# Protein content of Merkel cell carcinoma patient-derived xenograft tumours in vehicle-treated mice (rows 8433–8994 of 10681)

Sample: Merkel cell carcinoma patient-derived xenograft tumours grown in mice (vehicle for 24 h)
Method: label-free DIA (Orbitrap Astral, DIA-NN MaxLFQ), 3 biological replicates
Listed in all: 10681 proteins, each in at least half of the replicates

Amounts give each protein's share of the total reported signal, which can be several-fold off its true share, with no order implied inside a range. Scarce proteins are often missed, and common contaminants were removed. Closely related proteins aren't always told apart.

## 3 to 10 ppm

| Gene | Description |
| --- | --- |
| ABCA7 | Phospholipid-transporting ATPase ABCA7 |
| ABHD17C | Alpha/beta hydrolase domain-containing protein 17C |
| ABTB2 | Ankyrin repeat and BTB/POZ domain-containing protein 2 |
| ADCK1 | AarF domain-containing protein kinase 1 |
| ADCK5 | Uncharacterized aarF domain-containing protein kinase 5 |
| ADCY3 | Adenylate cyclase type 3 |
| ADCY6 | Adenylate cyclase type 6 |
| ADGRA3 | Adhesion G protein-coupled receptor A3 |
| ADGRL3 | Adhesion G protein-coupled receptor L3 |
| ADM | Pro-adrenomedullin |
| AGPAT4 | 1-acyl-sn-glycerol-3-phosphate acyltransferase delta |
| AKIRIN2 | Akirin-2 |
| ALDOB | Fructose-bisphosphate aldolase B |
| ALKBH6 | Probable RNA/DNA demethylase ALKBH6 |
| ALKBH8 | tRNA (carboxymethyluridine(34)-5-O)-methyltransferase ALKBH8 |
| ALPL | Alkaline phosphatase, tissue-nonspecific isozyme |
| AMIGO1 | Amphoterin-induced protein 1 |
| AMIGO2 | Amphoterin-induced protein 2 |
| ANAPC11 | Anaphase-promoting complex subunit 11 |
| ANKMY2 | Ankyrin repeat and MYND domain-containing protein 2 |
| ANKRA2 | Ankyrin repeat family A protein 2 |
| ANKRD24 | Ankyrin repeat domain-containing protein 24 |
| ANKRD26 | Ankyrin repeat domain-containing protein 26 |
| ANKRD52 | Serine/threonine-protein phosphatase 6 regulatory ankyrin repeat subunit C |
| ANKRD65 | Ankyrin repeat domain-containing protein 65 |
| ANKS1B | Ankyrin repeat and sterile alpha motif domain-containing protein 1B |
| ANO5 | Anoctamin-5 |
| APBA3 | Amyloid-beta A4 precursor protein-binding family A member 3 |
| APOBEC3G | DNA dC->dU-editing enzyme APOBEC-3G |
| ARG1 | Arginase-1 |
| ARHGAP28 | Rho GTPase-activating protein 28 |
| ARHGAP29 | Rho GTPase-activating protein 29 |
| ARHGAP8 | Rho GTPase-activating protein 8 |
| ARHGEF39 | Rho guanine nucleotide exchange factor 39 |
| ASH1L | Histone-lysine N-methyltransferase ASH1L |
| ASXL1 | Polycomb group protein ASXL1 |
| ATF6B | Cyclic AMP-dependent transcription factor ATF-6 beta |
| ATG4A | Cysteine protease ATG4A |
| ATP11B | Phospholipid-transporting ATPase IF |
| ATP1A2 | Sodium/potassium-transporting ATPase subunit alpha-2 |
| ATP23 | Mitochondrial inner membrane protease ATP23 homolog |
| ATP2A3 | Sarcoplasmic/endoplasmic reticulum calcium ATPase 3 |
| ATP5MC2 | ATP synthase F(0) complex subunit C2, mitochondrial |
| B3GNT2 | N-acetyllactosaminide beta-1,3-N-acetylglucosaminyltransferase 2 |
| BAK1 | Bcl-2 homologous antagonist/killer |
| BBS4 | BBSome complex member BBS4 |
| BBS7 | BBSome complex member BBS7 |
| BCAT1 | Branched-chain-amino-acid aminotransferase, cytosolic |
| BICD1 | Protein bicaudal D homolog 1 |
| BLZF1 | Golgin-45 |
| BNIP2 | BCL2/adenovirus E1B 19 kDa protein-interacting protein 2 |
| BORCS7 | BLOC-1-related complex subunit 7 |
| BRSK1 | Serine/threonine-protein kinase BRSK1 |
| BRWD3 | Bromodomain and WD repeat-containing protein 3 |
| BTBD1 | BTB/POZ domain-containing protein 1 |
| BTG2 | Protein BTG2 |
| C12orf57 | Protein C10 |
| C16orf96 | Uncharacterized protein C16orf96 |
| C1orf174 | UPF0688 protein C1orf174 |
| C2CD2L | Phospholipid transfer protein C2CD2L |
| C2orf68 | UPF0561 protein C2orf68 |
| C2orf76 | UPF0538 protein C2orf76 |
| C8A | Complement component C8 alpha chain |
| CA11 | Carbonic anhydrase-related protein 11 |
| CACNA1G | Voltage-dependent T-type calcium channel subunit alpha-1G |
| CACNB1 | Voltage-dependent L-type calcium channel subunit beta-1 |
| CAPN15 | Calpain-15 |
| CASD1 | N-acetylneuraminate (7)9-O-acetyltransferase |
| CCDC120 | Coiled-coil domain-containing protein 120 |
| CCDC32 | Coiled-coil domain-containing protein 32 |
| CCNQ | Cyclin-Q |
| CCPG1 | Cell cycle progression protein 1 |
| CD58 | Lymphocyte function-associated antigen 3 |
| CDC25A | M-phase inducer phosphatase 1 |
| CDH24 | Cadherin-24 |
| CDH4 | Cadherin-4 |
| CDH5 | Cadherin-5 |
| CEBPA | CCAAT/enhancer-binding protein alpha |
| CEBPB | CCAAT/enhancer-binding protein beta |
| CELF5 | CUGBP Elav-like family member 5 |
| CENPE | Centromere-associated protein E |
| CEP104 | Centrosomal protein of 104 kDa |
| CEP120 | Centrosomal protein of 120 kDa |
| CEP57L1 | Centrosomal protein CEP57L1 |
| CEP63 | Centrosomal protein of 63 kDa |
| CEP70 | Centrosomal protein of 70 kDa |
| CEP95 | Centrosomal protein of 95 kDa |
| CES2 | Cocaine esterase |
| CKAP2L | Cytoskeleton-associated protein 2-like |
| CMTR2 | Cap-specific mRNA (nucleoside-2'-O-)-methyltransferase 2 |
| CNEP1R1 | Nuclear envelope phosphatase-regulatory subunit 1 |
| CNTFR | Ciliary neurotrophic factor receptor subunit alpha |
| CNTNAP5 | Contactin-associated protein-like 5 |
| CPNE6 | Copine-6 |
| CRPPA | D-ribitol-5-phosphate cytidylyltransferase |
| CRY2 | Cryptochrome-2 |
| CSMD1 | CUB and sushi domain-containing protein 1 |
| CYP2E1 | Cytochrome P450 2E1 |
| DAPK2 | Death-associated protein kinase 2 |
| DBF4 | Protein DBF4 homolog A |
| DCAF12L2 | DDB1- and CUL4-associated factor 12-like protein 2 |
| DCAF4 | DDB1- and CUL4-associated factor 4 |
| DCBLD1 | Discoidin, CUB and LCCL domain-containing protein 1 |
| DCLK2 | Serine/threonine-protein kinase DCLK2 |
| DCLRE1B | 5' exonuclease Apollo |
| DDX60L | Probable ATP-dependent RNA helicase DDX60-like |
| DEAF1 | Deformed epidermal autoregulatory factor 1 homolog |
| DEDD | Death effector domain-containing protein |
| DENND4B | DENN domain-containing protein 4B |
| DENND5B | DENN domain-containing protein 5B |
| DESI2 | Deubiquitinase DESI2 |
| DGKI | Diacylglycerol kinase iota |
| DHX58 | ATP-dependent RNA helicase DHX58 |
| DLGAP3 | Disks large-associated protein 3 |
| DNAH2 | Dynein axonemal heavy chain 2 |
| DNAL4 | Dynein axonemal light chain 4 |
| DOCK11 | Dedicator of cytokinesis protein 11 |
| DOCK6 | Dedicator of cytokinesis protein 6 |
| DSCAML1 | Cell adhesion molecule DSCAML1 |
| DTWD2 | tRNA-uridine aminocarboxypropyltransferase 2 |
| DUSP26 | Dual specificity protein phosphatase 26 |
| E2F2 | Transcription factor E2F2 |
| EDEM2 | ER degradation-enhancing alpha-mannosidase-like protein 2 |
| EEIG2 | EEIG family member 2 |
| EFCAB7 | EF-hand calcium-binding domain-containing protein 7 |
| EIF2AK1 | Eukaryotic translation initiation factor 2-alpha kinase 1 |
| ELAC1 | Zinc phosphodiesterase ELAC protein 1 |
| ELAVL3 | ELAV-like protein 3 |
| ELK1 | ETS domain-containing protein Elk-1 |
| ENPP3 | Ectonucleotide pyrophosphatase/phosphodiesterase family member 3 |
| ENTPD5 | Nucleoside diphosphate phosphatase ENTPD5 |
| EPB41L4B | Band 4.1-like protein 4B |
| EPHB2 | Ephrin type-B receptor 2 |
| EPHX2 | Bifunctional epoxide hydrolase 2 |
| ESPL1 | Separin |
| EXT1 | Exostosin-1 |
| EYS | Protein eyes shut homolog |
| EZH1 | Histone-lysine N-methyltransferase EZH1 |
| FAAH2 | Fatty-acid amide hydrolase 2 |
| FAM117A | Protein FAM117A |
| FAM135A | Protein FAM135A |
| FAM171A2 | Protein FAM171A2 |
| FAM219A | Protein FAM219A |
| FAM219B | Protein FAM219B |
| FAM241B | Protein FAM241B |
| FAM83F | Protein FAM83F |
| FANCB | Fanconi anemia group B protein |
| FANCC | Fanconi anemia group C protein |
| FANCF | Fanconi anemia group F protein |
| FANCL | E3 ubiquitin-protein ligase FANCL |
| FBXL12 | F-box/LRR-repeat protein 12 |
| FBXL3 | F-box/LRR-repeat protein 3 |
| FBXO30 | F-box only protein 30 |
| FBXO41 | F-box only protein 41 |
| FBXO9 | F-box only protein 9 |
| FBXW8 | F-box/WD repeat-containing protein 8 |
| FEM1A | Protein fem-1 homolog A |
| FEM1B | Protein fem-1 homolog B |
| FER1L5 | Fer-1-like protein 5 |
| FGF1 | Fibroblast growth factor 1 |
| FGGY | FGGY carbohydrate kinase domain-containing protein |
| FIGNL1 | Fidgetin-like protein 1 |
| FMNL1 | Formin-like protein 1 |
| FXYD3 | FXYD domain-containing ion transport regulator 3 |
| FYB1 | FYN-binding protein 1 |
| FYCO1 | FYVE and coiled-coil domain-containing protein 1 |
| GABBR1 | Gamma-aminobutyric acid type B receptor subunit 1 |
| GABRB3 | Gamma-aminobutyric acid receptor subunit beta-3 |
| GEN1 | Flap endonuclease GEN homolog 1 |
| GFPT2 | Glutamine--fructose-6-phosphate aminotransferase [isomerizing] 2 |
| GGNBP2 | Gametogenetin-binding protein 2 |
| GJA1 | Gap junction alpha-1 protein |
| GK5 | Glycerol kinase 5 |
| GNA12 | Guanine nucleotide-binding protein subunit alpha-12 |
| GNA14 | Guanine nucleotide-binding protein subunit alpha-14 |
| GNB5 | Guanine nucleotide-binding protein subunit beta-5 |
| GPAM | Glycerol-3-phosphate acyltransferase 1, mitochondrial |
| GPATCH2L | G patch domain-containing protein 2-like |
| GPM6B | Neuronal membrane glycoprotein M6-b |
| GPN1 | GPN-loop GTPase 1 |
| GSDME | Gasdermin-E |
| GSTT2/GSTT2B | Glutathione S-transferase theta-2 |
| GTF2IRD1 | General transcription factor II-I repeat domain-containing protein 1 |
| GTF3A | Transcription factor IIIA |
| GUCY1A1 | Guanylate cyclase soluble subunit alpha-1 |
| HGFAC | Hepatocyte growth factor activator serine protease |
| HIF1A | Hypoxia-inducible factor 1-alpha |
| HIPK2 | Homeodomain-interacting protein kinase 2 |
| HLA-C | HLA class I histocompatibility antigen, C alpha chain |
| HMGCR | 3-hydroxy-3-methylglutaryl-coenzyme A reductase |
| HMMR | Hyaluronan mediated motility receptor |
| HOMEZ | Homeobox and leucine zipper protein Homez |
| HOXD11 | Homeobox protein Hox-D11 |
| HPS5 | BLOC-2 complex member HPS5 |
| HSF2 | Heat shock factor protein 2 |
| HYAL2 | Hyaluronidase-2 |
| HYLS1 | Centriolar and ciliogenesis-associated protein HYLS1 |
| IFRD1 | Interferon-related developmental regulator 1 |
| IFT172 | Intraflagellar transport protein 172 homolog |
| IGSF3 | Immunoglobulin superfamily member 3 |
| IL10RB | Interleukin-10 receptor subunit beta |
| IL6ST | Interleukin-6 receptor subunit beta |
| INHBA | Inhibin beta A chain |
| INO80D | INO80 complex subunit D |
| INSIG2 | Insulin-induced gene 2 protein |
| INTS6L | Integrator complex subunit 6-like |
| ISG15 | Ubiquitin-like protein ISG15 |
| ITPRIP | Inositol 1,4,5-trisphosphate receptor-interacting protein |
| ITPRIPL1 | Inositol 1,4,5-trisphosphate receptor-interacting protein-like 1 |
| JADE2 | E3 ubiquitin-protein ligase Jade-2 |
| JMJD8 | JmjC domain-containing protein 8 |
| JUN | Transcription factor Jun |
| KCNQ2 | Potassium voltage-gated channel subfamily KQT member 2 |
| KCTD20 | BTB/POZ domain-containing protein KCTD20 |
| KIAA0930 | Uncharacterized protein KIAA0930 |
| KIAA1217 | Sickle tail protein homolog |
| KIAA1328 | Protein hinderin |
| KIAA1671 | Uncharacterized protein KIAA1671 |
| KIF13A | Kinesin-like protein KIF13A |
| KLF10 | Krueppel-like factor 10 |
| KLHL40 | Kelch-like protein 40 |
| KLK5 | Kallikrein-5 |
| KLKB1 | Plasma kallikrein |
| LDAF1 | Lipid droplet assembly factor 1 |
| LDLRAP1 | Low density lipoprotein receptor adapter protein 1 |
| LGALS8 | Galectin-8 |
| LHX2 | LIM/homeobox protein Lhx2 |
| LIN37 | Protein lin-37 homolog |
| LINGO1 | Leucine-rich repeat and immunoglobulin-like domain-containing nogo receptor-interacting protein 1 |
| LINGO3 | Leucine-rich repeat and immunoglobulin-like domain-containing nogo receptor-interacting protein 3 |
| LMO2 | Rhombotin-2 |
| LPIN2 | Phosphatidate phosphatase LPIN2 |
| LRR1 | Leucine-rich repeat protein 1 |
| LRRC8B | Volume-regulated anion channel subunit LRRC8B |
| LSM1 | U6 snRNA-associated Sm-like protein LSm1 |
| LSM3 | U6 snRNA-associated Sm-like protein LSm3 |
| LXN | Latexin |
| LYSMD3 | LysM and putative peptidoglycan-binding domain-containing protein 3 |
| LZTR1 | Leucine-zipper-like transcriptional regulator 1 |
| MAN1C1 | Mannosyl-oligosaccharide 1,2-alpha-mannosidase IC |
| MANSC1 | MANSC domain-containing protein 1 |
| MAP3K1 | Mitogen-activated protein kinase kinase kinase 1 |
| MAP3K3 | Mitogen-activated protein kinase kinase kinase 3 |
| MARVELD2 | MARVEL domain-containing protein 2 |
| MB | Myoglobin |
| MBD6 | Methyl-CpG-binding domain protein 6 |
| MBNL3 | Muscleblind-like protein 3 |
| MCM8 | DNA helicase MCM8 |
| MCRIP2 | MAPK regulated corepressor interacting protein 2 |
| MDM1 | Nuclear protein MDM1 |
| ME1 | NADP-dependent malic enzyme |
| MEGF10 | Multiple epidermal growth factor-like domains protein 10 |
| MEIS2 | Homeobox protein Meis2 |
| METTL25 | Probable methyltransferase-like protein 25 |
| METTL8 | tRNA N(3)-cytidine methyltransferase METTL8, mitochondrial |
| MGRN1 | E3 ubiquitin-protein ligase MGRN1 |
| MIGA2 | Mitoguardin 2 |
| MINDY4 | Probable ubiquitin carboxyl-terminal hydrolase MINDY-4 |
| MIS18A | Protein Mis18-alpha |
| MITD1 | MIT domain-containing protein 1 |
| MKNK1 | MAP kinase-interacting serine/threonine-protein kinase 1 |
| MKRN1 | E3 ubiquitin-protein ligase makorin-1 |
| MKS1 | Tectonic-like complex member MKS1 |
| MLF1 | Myeloid leukemia factor 1 |
| MLX | Max-like protein X |
| MMP15 | Matrix metalloproteinase-15 |
| MORC4 | MORC family CW-type zinc finger protein 4 |
| MOSPD1 | Motile sperm domain-containing protein 1 |
| MSANTD2 | Myb/SANT-like DNA-binding domain-containing protein 2 |
| MSRB1 | Methionine-R-sulfoxide reductase B1 |
| MTERF1 | Transcription termination factor 1, mitochondrial |
| MTF1 | Metal regulatory transcription factor 1 |
| MTHFR | Methylenetetrahydrofolate reductase (NADPH) |
| MTMR4 | Phosphatidylinositol-3,5-bisphosphate 3-phosphatase MTMR4 |
| MVB12B | Multivesicular body subunit 12B |
| MX1 | Interferon-induced GTP-binding protein Mx1 |
| MYBL2 | Myb-related protein B |
| MYLK2 | Myosin light chain kinase 2, skeletal/cardiac muscle |
| MYNN | Myoneurin |
| MYO10 | Unconventional myosin-X |
| MYO15A | Unconventional myosin-XV |
| MYORG | Myogenesis-regulating glycosidase |
| NAA80 | N-alpha-acetyltransferase 80 |
| NAT8L | N-acetylaspartate synthetase |
| NATD1 | Protein NATD1 |
| NCOA4 | Nuclear receptor coactivator 4 |
| NDST1 | Bifunctional heparan sulfate N-deacetylase/N-sulfotransferase 1 |
| NDUFC1 | NADH dehydrogenase [ubiquinone] 1 subunit C1, mitochondrial |
| NEIL3 | Endonuclease 8-like 3 |
| NEK2 | Serine/threonine-protein kinase Nek2 |
| NEK4 | Serine/threonine-protein kinase Nek4 |
| NELL2 | Protein kinase C-binding protein NELL2 |
| NEMP2 | Nuclear envelope integral membrane protein 2 |
| NETO2 | Neuropilin and tolloid-like protein 2 |
| NEURL1 | E3 ubiquitin-protein ligase NEURL1 |
| NEURL1B | E3 ubiquitin-protein ligase NEURL1B |
| NFATC4 | Nuclear factor of activated T-cells, cytoplasmic 4 |
| NHLH2 | Helix-loop-helix protein 2 |
| NKX2-5 | Homeobox protein Nkx-2.5 |
| NLK | Serine/threonine-protein kinase NLK |
| NPHP4 | Nephrocystin-4 |
| NQO1 | NAD(P)H dehydrogenase [quinone] 1 |
| NR1D2 | Nuclear receptor subfamily 1 group D member 2 |
| NR1H2 | Oxysterols receptor LXR-beta |
| NUAK2 | NUAK family SNF1-like kinase 2 |
| NUDT11 | Diphosphoinositol polyphosphate phosphohydrolase 3-beta |
| OBSCN | Obscurin |
| ORAI1 | Calcium release-activated calcium channel protein 1 |
| P2RX4 | P2X purinoceptor 4 |
| PABIR1 | PPP2R1A-PPP2R2A-interacting phosphatase regulator 1 |
| PAFAH2 | Platelet-activating factor acetylhydrolase 2, cytoplasmic |
| PAK6 | Serine/threonine-protein kinase PAK 6 |
| PALMD | Palmdelphin |
| PAPPA | Pappalysin-1 |
| PARD6B | Partitioning defective 6 homolog beta |
| PARP4 | Protein mono-ADP-ribosyltransferase PARP4 |
| PARPBP | PCNA-interacting partner |
| PCDHA7 | Protocadherin alpha-7 |
| PCNX3 | Pecanex-like protein 3 |
| PDE3B | cGMP-inhibited 3',5'-cyclic phosphodiesterase 3B |
| PDGFA | Platelet-derived growth factor subunit A |
| PDP2 | [Pyruvate dehydrogenase [acetyl-transferring]]-phosphatase 2, mitochondrial |
| PDZD2 | PDZ domain-containing protein 2 |
| PDZD8 | PDZ domain-containing protein 8 |
| PELI2 | E3 ubiquitin-protein ligase pellino homolog 2 |
| PER3 | Period circadian protein homolog 3 |
| PEX12 | Peroxisome assembly protein 12 |
| PEX13 | Peroxisomal membrane protein PEX13 |
| PEX7 | Peroxisomal targeting signal 2 receptor |
| PGAP6 | Post-GPI attachment to proteins factor 6 |
| PGR | Progesterone receptor |
| PHACTR1 | Phosphatase and actin regulator 1 |
| PHC3 | Polyhomeotic-like protein 3 |
| PHF20 | PHD finger protein 20 |
| PHF21B | PHD finger protein 21B |
| PICK1 | PRKCA-binding protein |
| PIEZO1 | Piezo-type mechanosensitive ion channel component 1 |
| PIGP | Phosphatidylinositol N-acetylglucosaminyltransferase subunit P |
| PIR | Pirin |
| PKIG | cAMP-dependent protein kinase inhibitor gamma |
| PLA2G4F | Cytosolic phospholipase A2 zeta |
| PLBD1 | Phospholipase B-like 1 |
| PLEKHM3 | Pleckstrin homology domain-containing family M member 3 |
| PLPP3 | Phospholipid phosphatase 3 |
| POF1B | Protein POF1B |
| POLD4 | DNA polymerase delta subunit 4 |
| PPM1H | Protein phosphatase 1H |
| PPP2R2D | Serine/threonine-protein phosphatase 2A 55 kDa regulatory subunit B delta isoform |
| PRELID1 | PRELI domain-containing protein 1, mitochondrial |
| PREX1 | Phosphatidylinositol 3,4,5-trisphosphate-dependent Rac exchanger 1 protein |
| PSMB10 | Proteasome subunit beta type-10 |
| PSRC1 | Proline/serine-rich coiled-coil protein 1 |
| PTPN3 | Tyrosine-protein phosphatase non-receptor type 3 |
| PTTG1 | Securin |
| PTTG1IP | Pituitary tumor-transforming gene 1 protein-interacting protein |
| PUDP | Pseudouridine-5'-phosphatase |
| QSOX1 | Sulfhydryl oxidase 1 |
| R3HDM4 | R3H domain-containing protein 4 |
| RAB30 | Ras-related protein Rab-30 |
| RAB6B | Ras-related protein Rab-6B |
| RAD52 | DNA repair protein RAD52 homolog |
| RALGPS1 | Ras-specific guanine nucleotide-releasing factor RalGPS1 |
| RANBP17 | Ran-binding protein 17 |
| RAPGEFL1 | Rap guanine nucleotide exchange factor-like 1 |
| RASIP1 | Ras-interacting protein 1 |
| RBM18 | Probable RNA-binding protein 18 |
| RC3H1 | Roquin-1 |
| REEP6 | Receptor expression-enhancing protein 6 |
| RERG | Ras-related and estrogen-regulated growth inhibitor |
| RETSAT | All-trans-retinol 13,14-reductase |
| RFTN1 | Raftlin |
| RGS3 | Regulator of G-protein signaling 3 |
| RHBDD1 | Rhomboid-related protein 4 |
| RNF139 | E3 ubiquitin-protein ligase RNF139 |
| RNF141 | RING finger protein 141 |
| RNFT1 | E3 ubiquitin-protein ligase RNFT1 |
| ROBO1 | Roundabout homolog 1 |
| RPGRIP1L | Protein fantom |
| RTL1 | Retrotransposon-like protein 1 |
| RTTN | Rotatin |
| RUFY2 | RUN and FYVE domain-containing protein 2 |
| SAMD9 | Sterile alpha motif domain-containing protein 9 |
| SBNO2 | Protein strawberry notch homolog 2 |
| SCG5 | Neuroendocrine protein 7B2 |
| SCLT1 | Sodium channel and clathrin linker 1 |
| SCUBE1 | Signal peptide, CUB and EGF-like domain-containing protein 1 |
| SCYL3 | Protein-associating with the carboxyl-terminal domain of ezrin |
| SDCCAG8 | Serologically defined colon cancer antigen 8 |
| SEPTIN10 | Septin-10 |
| SERPINB1 | Leukocyte elastase inhibitor |
| SESN3 | Sestrin-3 |
| SGTB | Small glutamine-rich tetratricopeptide repeat-containing protein beta |
| SH3D19 | SH3 domain-containing protein 19 |
| SH3KBP1 | SH3 domain-containing kinase-binding protein 1 |
| SHFL | Shiftless antiviral inhibitor of ribosomal frameshifting protein |
| SHISA2 | Protein shisa-2 homolog |
| SHKBP1 | SH3KBP1-binding protein 1 |
| SIK2 | Serine/threonine-protein kinase SIK2 |
| SIM2 | Single-minded homolog 2 |
| SIMC1 | SUMO-interacting motif-containing protein 1 |
| SKAP2 | Src kinase-associated phosphoprotein 2 |
| SLC15A1 | Solute carrier family 15 member 1 |
| SLC22A5 | Organic cation/carnitine transporter 2 |
| SLC25A36 | Solute carrier family 25 member 36 |
| SLC25A38 | Mitochondrial glycine transporter |
| SLC26A11 | Sodium-independent sulfate anion transporter |
| SLC39A7 | Zinc transporter SLC39A7 |
| SLC67A1 | Solute carrier family 67 member A1 |
| SLC7A4 | Cationic amino acid transporter 4 |
| SLX4IP | Protein SLX4IP |
| SMDT1 | Essential MCU regulator, mitochondrial |
| SMPD3 | Sphingomyelin phosphodiesterase 3 |
| SOBP | Sine oculis-binding protein homolog |
| SORCS2 | VPS10 domain-containing receptor SorCS2 |
| SOX11 | Transcription factor SOX-11 |
| SOX7 | Transcription factor SOX-7 |
| SOX8 | Transcription factor SOX-8 |
| SP110 | Sp110 nuclear body protein |
| SPATA2 | Spermatogenesis-associated protein 2 |
| SPATS2L | SPATS2-like protein |
| SPIN4 | Spindlin-4 |
| SPSB3 | SPRY domain-containing SOCS box protein 3 |
| ST3GAL5 | Lactosylceramide alpha-2,3-sialyltransferase |
| STAMBPL1 | AMSH-like protease |
| STAT5A | Signal transducer and activator of transcription 5A |
| STK10 | Serine/threonine-protein kinase 10 |
| STK11 | Serine/threonine-protein kinase STK11 |
| STK35 | Serine/threonine-protein kinase 35 |
| SUV39H2 | Histone-lysine N-methyltransferase SUV39H2 |
| SYNPO2 | Synaptopodin-2 |
| SYTL2 | Synaptotagmin-like protein 2 |
| TAB2 | TGF-beta-activated kinase 1 and MAP3K7-binding protein 2 |
| TADA2A | Transcriptional adapter 2-alpha |
| TAP1 | Antigen peptide transporter 1 |
| TASP1 | Threonine aspartase 1 |
| TATDN2 | 3'-5' RNA nuclease TATDN2 |
| TBC1D1 | TBC1 domain family member 1 |
| TBC1D16 | TBC1 domain family member 16 |
| TBC1D25 | TBC1 domain family member 25 |
| TBC1D8B | TBC1 domain family member 8B |
| TBX1 | T-box transcription factor TBX1 |
| TEDC1 | Tubulin epsilon and delta complex protein 1 |
| TET3 | Methylcytosine dioxygenase TET3 |
| THSD4 | Thrombospondin type-1 domain-containing protein 4 |
| TIGD2 | Tigger transposable element-derived protein 2 |
| TIGD3 | Tigger transposable element-derived protein 3 |
| TLCD3B | Ceramide synthase |
| TLNRD1 | Talin rod domain-containing protein 1 |
| TMCO3 | Transmembrane and coiled-coil domain-containing protein 3 |
| TMEM102 | Transmembrane protein 102 |
| TMEM127 | Transmembrane protein 127 |
| TMEM129 | E3 ubiquitin-protein ligase TM129 |
| TMEM147 | BOS complex subunit TMEM147 |
| TMEM178B | Transmembrane protein 178B |
| TMEM184A | Transmembrane protein 184A |
| TMEM186 | Transmembrane protein 186 |
| TMEM198 | Transmembrane protein 198 |
| TMEM237 | Transmembrane protein 237 |
| TMEM260 | Protein O-mannosyl-transferase TMEM260 |
| TMEM53 | Transmembrane protein 53 |
| TMPPE | Transmembrane protein with metallophosphoesterase domain |
| TMUB1 | Transmembrane and ubiquitin-like domain-containing protein 1 |
| TNFAIP1 | BTB/POZ domain-containing adapter for CUL3-mediated RhoA degradation protein 2 |
| TNKS | Poly [ADP-ribose] polymerase tankyrase-1 |
| TNS2 | Tensin-2 |
| TOPORS | E3 ubiquitin-protein ligase Topors |
| TRAM2 | Translocating chain-associated membrane protein 2 |
| TRAPPC14 | Trafficking protein particle complex subunit 14 |
| TRIM68 | E3 ubiquitin-protein ligase TRIM68 |
| TRPC4AP | Short transient receptor potential channel 4-associated protein |
| TSHZ1 | Teashirt homolog 1 |
| TSPAN7 | Tetraspanin-7 |
| TSTD2 | Thiosulfate sulfurtransferase/rhodanese-like domain-containing protein 2 |
| TULP3 | Tubby-related protein 3 |
| TVP23C | Golgi apparatus membrane protein TVP23 homolog C |
| TXNDC15 | Thioredoxin domain-containing protein 15 |
| TYRO3 | Tyrosine-protein kinase receptor TYRO3 |
| TYSND1 | Peroxisomal leader peptide-processing protease |
| TYW3 | tRNA wybutosine-synthesizing protein 3 homolog |
| UBE2W | Ubiquitin-conjugating enzyme E2 W |
| UBXN2B | UBX domain-containing protein 2B |
| ULBP2 | UL16-binding protein 2 |
| UNC13A | Protein unc-13 homolog A |
| UNC5A | Netrin receptor UNC5A |
| UNCX | Homeobox protein unc-4 homolog |
| UPF3A | Regulator of nonsense transcripts 3A |
| USP45 | Ubiquitin carboxyl-terminal hydrolase 45 |
| UTS2R | Urotensin-2 receptor |
| UXS1 | UDP-glucuronic acid decarboxylase 1 |
| WDR24 | GATOR2 complex protein WDR24 |
| WDR54 | WD repeat-containing protein 54 |
| WIPI1 | WD repeat domain phosphoinositide-interacting protein 1 |
| WNT10A | Protein Wnt-10a |
| WWC1 | Protein KIBRA |
| YDJC | Carbohydrate deacetylase |
| YIPF1 | Protein YIPF1 |
| YOD1 | Ubiquitin thioesterase OTU1 |
| ZAP70 | Tyrosine-protein kinase ZAP-70 |
| ZBTB24 | Zinc finger and BTB domain-containing protein 24 |
| ZBTB25 | Zinc finger and BTB domain-containing protein 25 |
| ZBTB41 | Zinc finger and BTB domain-containing protein 41 |
| ZC3H10 | Zinc finger CCCH domain-containing protein 10 |
| ZCCHC24 | Zinc finger CCHC domain-containing protein 24 |
| ZDHHC7 | Palmitoyltransferase ZDHHC7 |
| ZEB2 | Zinc finger E-box-binding homeobox 2 |
| ZFP28 | Zinc finger protein 28 homolog |
| ZFP82 | Zinc finger protein 82 homolog |
| ZFP90 | Zinc finger protein 90 homolog |
| ZFYVE26 | Zinc finger FYVE domain-containing protein 26 |
| ZFYVE27 | Protrudin |
| ZIK1 | Zinc finger protein interacting with ribonucleoprotein K |
| ZMYM6 | Zinc finger MYM-type protein 6 |
| ZNF133 | Zinc finger protein 133 |
| ZNF142 | Zinc finger protein 142 |
| ZNF17 | Zinc finger protein 17 |
| ZNF175 | Zinc finger protein 175 |
| ZNF211 | Zinc finger protein 211 |
| ZNF226 | Zinc finger protein 226 |
| ZNF227 | Zinc finger protein 227 |
| ZNF229 | Zinc finger protein 229 |
| ZNF239 | Zinc finger protein 239 |
| ZNF28 | Zinc finger protein 28 |
| ZNF282 | Zinc finger protein 282 |
| ZNF317 | Zinc finger protein 317 |
| ZNF324B | Zinc finger protein 324B |
| ZNF329 | Zinc finger protein 329 |
| ZNF35 | Zinc finger protein 35 |
| ZNF354C | Zinc finger protein 354C |
| ZNF398 | Zinc finger protein 398 |
| ZNF408 | Zinc finger protein 408 |
| ZNF438 | Zinc finger protein 438 |
| ZNF485 | Zinc finger protein 485 |
| ZNF486 | Zinc finger protein 486 |
| ZNF502 | Zinc finger protein 502 |
| ZNF507 | Zinc finger protein 507 |
| ZNF529 | Zinc finger protein 529 |
| ZNF543 | Zinc finger protein 543 |
| ZNF562 | Zinc finger protein 562 |
| ZNF565 | Zinc finger protein 565 |
| ZNF582 | Zinc finger protein 582 |
| ZNF585A | Zinc finger protein 585A |
| ZNF593 | Zinc finger protein 593 |
| ZNF594 | Zinc finger protein 594 |
| ZNF605 | Zinc finger protein 605 |
| ZNF614 | Zinc finger protein 614 |
| ZNF615 | Zinc finger protein 615 |
| ZNF625 | Zinc finger protein 625 |
| ZNF675 | Zinc finger protein 675 |
| ZNF709 | Zinc finger protein 709 |
| ZNF713 | Zinc finger protein 713 |
| ZNF724 | Zinc finger protein 724 |
| ZNF75A | Zinc finger protein 75A |
| ZNF76 | Zinc finger protein 76 |
| ZNF780B | Zinc finger protein 780B |
| ZNF791 | Zinc finger protein 791 |
| ZNF836 | Zinc finger protein 836 |
| ZNF92 | Zinc finger protein 92 |
| ZNF98 | Zinc finger protein 98 |
| ZRANB3 | DNA annealing helicase and endonuclease ZRANB3 |
| ZSCAN12 | Zinc finger and SCAN domain-containing protein 12 |
| ZWINT | Outer kinetochore KNL1 complex subunit ZWINT |
| ZYX | Zyxin |